# Proteins co-purifying with FLAG-tagged PRKD1 from human HKE3 colorectal cancer cells

FLAG-tagged protein kinase D1 (PRKD1) was expressed in HKE3 cells and pulled down with anti-FLAG beads, then compared with pull-downs from cells carrying an empty vector. HKE3 cells derive from the HCT116 colorectal cancer line and express only low levels of mutant KRAS G13D. PRKD1 is a serine/threonine kinase activated downstream of diacylglycerol and protein kinase C, and it acts in EGFR and other receptor signalling.

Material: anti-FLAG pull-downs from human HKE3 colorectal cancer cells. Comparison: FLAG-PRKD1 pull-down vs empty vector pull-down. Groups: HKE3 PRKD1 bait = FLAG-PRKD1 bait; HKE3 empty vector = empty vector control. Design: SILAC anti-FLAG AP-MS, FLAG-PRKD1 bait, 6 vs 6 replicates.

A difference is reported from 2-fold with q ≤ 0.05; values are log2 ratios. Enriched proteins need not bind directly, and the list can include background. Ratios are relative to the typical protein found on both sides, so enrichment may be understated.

Of 1309 proteins tested, 12 were enriched.

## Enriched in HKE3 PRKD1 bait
gene name,name,log2 fold change,consistent replicates,q
PRKD1,Serine/threonine-protein kinase D1,+4.1,6/6,3e-15
CCP110,Centriolar coiled-coil protein of 110 kDa,+2.7,5/5,2e-05
DDB2,DNA damage-binding protein 2,+2.1,3/3,0.01
YWHAH,14-3-3 protein eta,+1.7,5/5,0.006
PRKD2,Serine/threonine-protein kinase D2,+1.6,4/4,0.008
YWHAG,14-3-3 protein gamma,+1.4,6/6,0.0002
PRPS2,Ribose-phosphate pyrophosphokinase 2,+1.3,6/6,6e-06
DDRGK1,DDRGK domain-containing protein 1,+1.3,6/6,0.03
YWHAB,14-3-3 protein beta/alpha,+1.2,6/6,0.0004
PRPSAP1,Phosphoribosyl pyrophosphate synthase-associated protein 1,+1.2,6/6,9e-07
PRPSAP2,Phosphoribosyl pyrophosphate synthase-associated protein 2,+1.1,6/6,7e-08
YWHAE,14-3-3 protein epsilon,+1.0,6/6,0.0001

Four 14-3-3 isoforms (YWHAH, YWHAG, YWHAB, YWHAE) co-purify with the bait, consistent with 14-3-3 binding to phosphorylated PKD and its substrates, and the related kinase PRKD2 probably reflects PKD family dimerization. The phosphoribosyl pyrophosphate synthetase complex (PRPS2, PRPSAP1, PRPSAP2) is also enriched. Enrichment over an empty-vector pull-down indicates association in a complex, not necessarily direct binding. Each pull-down was analysed twice by MS, so the replicates include technical repeats and represent fewer independent samples than runs.